**Protein changes in human HFFF-TERT fibroblasts 8 h after vaccinia virus infection [1-159 of 319]**

Telomerase-immortalized human foreskin fibroblasts were infected with vaccinia virus strain Western Reserve at a multiplicity of 5 for 8 hours and compared with mock-infected cells harvested at 18 hours. By this time viral DNA replication has begun, and intermediate and late viral genes, which encode transcription factors and virion structural proteins, are being expressed.

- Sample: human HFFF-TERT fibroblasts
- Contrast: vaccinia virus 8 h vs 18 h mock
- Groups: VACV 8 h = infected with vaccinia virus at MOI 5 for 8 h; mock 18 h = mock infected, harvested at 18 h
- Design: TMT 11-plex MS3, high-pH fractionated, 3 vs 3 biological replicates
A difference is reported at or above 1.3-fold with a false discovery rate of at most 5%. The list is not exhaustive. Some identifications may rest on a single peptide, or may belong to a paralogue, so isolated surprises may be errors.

Of 8243 proteins tested, 164 were higher and 155 lower in “VACV 8 h” than in “mock 18 h”.

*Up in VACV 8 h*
- Protein OPG050 (OPG050); 30-fold, 3/3 agree
- Protein OPG166 (OPG166); 25-fold, 3/3 agree
- Protein K3 (VACWR034); 23-fold, 3/3 agree
- Glutaredoxin-2 (OPG088); 22-fold, 3/3 agree
- Late protein OPG112 (OPG112); 22-fold, 3/3 agree
- Poxin (OPG188); 21-fold, 3/3 agree
- Late transcription elongation factor OPG087 (OPG087); 18-fold, 3/3 agree
- Protein OPG030 (OPG30); 18-fold, 3/3 agree
- Protein K7 (OPG044); 18-fold, 3/3 agree
- Protein OPG173 (OPG173); 18-fold, 3/3 agree
- Probable FAD-linked sulfhydryl oxidase OPG072 (OPG072); 17-fold, 3/3 agree
- Serine proteinase inhibitor 2 (OPG199); 17-fold, 3/3 agree
- Viral late gene transcription factor 2 (OPG126); 16-fold, 3/3 agree
- Dual specificity protein phosphatase OPG106 (OPG106); 16-fold, 3/3 agree
- Interferon antagonist OPG040 (OPG039); 15-fold, 3/3 agree
- Telomere-binding protein OPG077 (OPG077); 15-fold, 3/3 agree
- Pseudokinase OPG198 (OPG198); 15-fold, 3/3 agree
- Protein A49R (VACWR175); 15-fold, 3/3 agree
- Interleukin-1-binding protein (OPG201); 15-fold, 3/3 agree
- Cap-specific mRNA (nucleoside-2'-O-)-methyltransferase (OPG102); 14-fold, 3/3 agree
- Superinfection exclusion protein (OPG040); 14-fold, 3/3 agree
- Putative nuclease OPG089 (OPG089); 14-fold, 3/3 agree
- Viral late gene transcription factor 3 (OPG127); 14-fold, 3/3 agree
- Protein OPG192 (OPG192); 14-fold, 3/3 agree
- Protein OPG146 (OPG146); 14-fold, 3/3 agree
- Ribonucleoside-diphosphate reductase large subunit (OPG080); 14-fold, 3/3 agree
- Protein OPG191 (OPG191); 14-fold, 3/3 agree
- Protein OPG200 (OPG200); 14-fold, 3/3 agree
- Protein OPG159 (OPG159); 14-fold, 3/3 agree
- Protein OPG034 (OPG034); 14-fold, 3/3 agree
- Late transcription factor 1 (OPG093); 14-fold, 3/3 agree
- Protein OPG051 (OPG051); 13-fold, 3/3 agree
- Virion morphogenesis protein OPG132 (OPG132); 13-fold, 3/3 agree
- Core protein OPG073 (OPG073); 13-fold, 3/3 agree
- Core protein OPG114 (OPG114); 13-fold, 3/3 agree
- Virion membrane protein OPG139 (OPG139); 13-fold, 3/3 agree
- Protein OPG209 (OPG209); 13-fold, 2/2 agree
- Interferon antagonist OPG027 (OPG027); 13-fold, 3/3 agree
- Virion membrane protein OPG135 (OPG135); 13-fold, 3/3 agree
- Intermediate transcription factor 3 large subunit (OPG150); 13-fold, 3/3 agree
- Protein B17 (VACWR198); 13-fold, 3/3 agree
- mRNA-capping enzyme regulatory subunit OPG124 (OPG124); 13-fold, 3/3 agree
- DNA-directed RNA polymerase 30 kDa polypeptide (OPG066); 12-fold, 3/3 agree
- Assembly protein G7 (VACWR085); 12-fold, 3/3 agree
- Protein OPG197 (OPG197); 12-fold, 3/3 agree
- Late transcription elongation factor OPG110 (OPG110); 12-fold, 3/3 agree
- Complement control protein C3 (VACWR025); 12-fold, 3/3 agree
- DNA polymerase processivity factor component OPG148 (OPG148); 12-fold, 3/3 agree
- Core protein VP8 (OPG098); 12-fold, 3/3 agree
- Virion membrane protein OPG147 (OPG147); 12-fold, 3/3 agree
- Virion assembly protein OPG100 (OPG100); 12-fold, 3/3 agree
- DNA-directed RNA polymerase 147 kDa polypeptide (OPG105); 11-fold, 3/3 agree
- Deoxyuridine 5'-triphosphate nucleotidohydrolase (OPG046); 11-fold, 3/3 agree
- Protein OPG035 (OPG035); 11-fold, 3/3 agree
- Protein OPG165 (OPG165); 11-fold, 3/3 agree
- Interleukin-18-binding protein (OPG022); 11-fold, 3/3 agree
- Semaphorin-like protein A39 (VACWR163); 11-fold, 3/3 agree
- Protein OPG049 (OPG049); 11-fold, 3/3 agree
- DNA-directed RNA polymerase 19 kDa subunit (OPG131); 11-fold, 3/3 agree
- Transcript termination protein OPG145 (OPG145); 11-fold, 3/3 agree
- Telomere-binding protein OPG082 (OPG082); 11-fold, 3/3 agree
- RNA helicase NPH-II (OPG084); 11-fold, 3/3 agree
- DNA-directed RNA polymerase 133 kDa polypeptide (OPG151); 11-fold, 3/3 agree
- Soluble interferon alpha/beta receptor OPG204 (OPG204); 11-fold, 3/3 agree
- Inhibitor of Apoptosis OPG037 (OPG037); 11-fold, 3/3 agree
- Thymidine kinase (OPG101); 11-fold, 3/3 agree
- 25 kDa core protein OPG138 (OPG138); 11-fold, 3/3 agree
- RNA-binding protein OPG065 (OPG065); 10-fold, 3/3 agree
- Scaffold protein OPG125 (OPG125); 10-fold, 3/3 agree
- mRNA-capping enzyme catalytic subunit (OPG113); 10-fold, 3/3 agree
- Protein OPG181 (OPG181); 10-fold, 3/3 agree
- DNA-directed RNA polymerase 35 kDa subunit (OPG156); 10-fold, 3/3 agree
- DNA-directed RNA polymerase 22 kDa subunit (OPG103); 10-fold, 3/3 agree
- Protein OPG162 (OPG162); 10-fold, 3/3 agree
- Protein OPG064 (OPG064); 10-fold, 3/3 agree
- Protein OPG061 (OPG061); 10-fold, 3/3 agree
- Uncoating factor OPG117 (OPG117); 10-fold, 3/3 agree
- Protein C10 (VACWR010); 10-fold, 3/3 agree
- Truncated CrmB protein (OPG002); 10-fold, 3/3 agree
- Protein OPG164 (OPG164); 10-fold, 3/3 agree

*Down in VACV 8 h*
- IFIT5; 4.3-fold, 3/3 agree
- HMGCR; 3.6-fold, 3/3 agree
- TWIST2; 3.6-fold, 3/3 agree
- CREB3L2; 3.5-fold, 3/3 agree
- CITED2; 3.4-fold, 2/2 agree
- FRMD6; 3.1-fold, 3/3 agree
- CST3; 3-fold, 2/2 agree
- EPB41L5; 3-fold, 3/3 agree
- COL1A1; 2.8-fold, 3/3 agree
- TERT; 2.7-fold, 3/3 agree
- FBXO22; 2.7-fold, 3/3 agree
- ZFAND3; 2.6-fold, 3/3 agree
- CREB3L1; 2.5-fold, 3/3 agree
- IFIT2; 2.5-fold, 3/3 agree
- SCAND1; 2.5-fold, 3/3 agree
- TP53; 2.3-fold, 3/3 agree
- GPC1; 2.3-fold, 3/3 agree
- COL1A2; 2.3-fold, 3/3 agree
- HDAC5; 2.3-fold, 3/3 agree
- PPDPF; 2.3-fold, 3/3 agree
- DENND4C; 2.3-fold, 3/3 agree
- IGFBP4; 2.3-fold, 3/3 agree
- IFIT1; 2.2-fold, 3/3 agree
- RTL8C; 2.2-fold, 3/3 agree
- IFFO1; 2.1-fold, 3/3 agree
- TCHP; 2.1-fold, 3/3 agree
- TMEM59; 2-fold, 3/3 agree
- MAP4K2; 2-fold, 3/3 agree
- TNRC18; 2-fold, 3/3 agree
- CXXC5; 2-fold, 3/3 agree
- COL3A1; 1.9-fold, 3/3 agree
- LRRC17; 1.9-fold, 3/3 agree
- EPHA4; 1.9-fold, 3/3 agree
- ADAMTS5; 1.9-fold, 2/2 agree
- TRIM13; 1.9-fold, 2/2 agree
- SIX2; 1.9-fold, 3/3 agree
- MAGED1; 1.9-fold, 3/3 agree
- TIMP1; 1.9-fold, 3/3 agree
- ZNF503; 1.9-fold, 2/2 agree
- COL6A2; 1.9-fold, 3/3 agree
- GAS1; 1.8-fold, 3/3 agree
- SDC1; 1.8-fold, 3/3 agree
- SQLE; 1.8-fold, 3/3 agree
- SPARC; 1.8-fold, 3/3 agree
- TSC22D3; 1.8-fold, 3/3 agree
- DAZAP2; 1.8-fold, 3/3 agree
- COL5A2; 1.8-fold, 3/3 agree
- IFFO2; 1.8-fold, 3/3 agree
- TCF4; 1.8-fold, 3/3 agree
- SLIT2; 1.8-fold, 3/3 agree
- SCRIB; 1.8-fold, 3/3 agree
- LUM; 1.8-fold, 3/3 agree
- FER; 1.8-fold, 3/3 agree
- DCN; 1.8-fold, 3/3 agree
- EPHB4; 1.8-fold, 3/3 agree
- TSPYL4; 1.8-fold, 3/3 agree
- NLGN1; 1.7-fold, 2/2 agree
- MRFAP1; 1.7-fold, 3/3 agree
- MXRA8; 1.7-fold, 3/3 agree
- MASP1; 1.7-fold, 3/3 agree
- TMEM131L; 1.7-fold, 3/3 agree
- HDAC4; 1.7-fold, 3/3 agree
- AHR; 1.7-fold, 3/3 agree
- ZER1; 1.7-fold, 3/3 agree
- GINM1; 1.7-fold, 3/3 agree
- IGFBP6; 1.7-fold, 3/3 agree
- TRIM5; 1.7-fold, 3/3 agree
- OLFML3; 1.6-fold, 3/3 agree
- PRRX1; 1.6-fold, 3/3 agree
- NEO1; 1.6-fold, 3/3 agree
- CDC42EP3; 1.6-fold, 3/3 agree
- FGFR1; 1.6-fold, 3/3 agree
- CCDC85B; 1.6-fold, 3/3 agree
- ELF2; 1.6-fold, 3/3 agree
- FBLN1; 1.6-fold, 3/3 agree
- ITM2B; 1.6-fold, 3/3 agree
- RASA2; 1.6-fold, 3/3 agree
- THBS2; 1.6-fold, 3/3 agree
- SPOCK1; 1.6-fold, 3/3 agree

Viral late transcription factors, a sulfhydryl oxidase and glutaredoxin-2, which serves virion assembly, now join early immune-evasion proteins among the largest increases. Host losses include IFITs, HDAC5, p53, telomerase reverse transcriptase and secreted proteins such as collagen I and cystatin-C. The telomerase is transgene-derived in these immortalized cells.